# Saccharomyces cerevisiae Lipid droplet-associated triacylglycerol lipase (YPR147C) [Q06522]

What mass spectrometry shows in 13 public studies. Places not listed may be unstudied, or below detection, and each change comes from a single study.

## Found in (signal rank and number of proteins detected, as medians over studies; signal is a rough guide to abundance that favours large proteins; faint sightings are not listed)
- cultured cells [no. 2200 of 3800 (11 studies, middle half 1900 to 2700)]

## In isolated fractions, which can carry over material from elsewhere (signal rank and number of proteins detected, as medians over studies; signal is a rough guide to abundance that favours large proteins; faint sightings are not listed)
- cultured cells, vacuolar membrane [no. 690 of 2600 (1 study)]

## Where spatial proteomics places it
- cytosol (UniProt gives lipid droplet and membrane) [yeast cells]

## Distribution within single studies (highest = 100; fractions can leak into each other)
- fractions of cultured cells: 1,000 g pellet 100, 3,000 g pellet 99, 6,000 g pellet 91, 12,000 g pellet 63, down to 24,000 g pellet 31

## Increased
- 8 mM DTT (2 h) vs untreated [whole-cell homogenate of Saccharomyces cerevisiae (strain SSY122) cells grown in SCD medium]: 1.6-fold (n=3)

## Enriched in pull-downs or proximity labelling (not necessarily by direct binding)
- His-Hsc82 pull-down vs untagged strain pull-down [cobalt-affinity pull-downs from UV-irradiated Saccharomyces cerevisiae W303 cells]: 3.6-fold (n=3)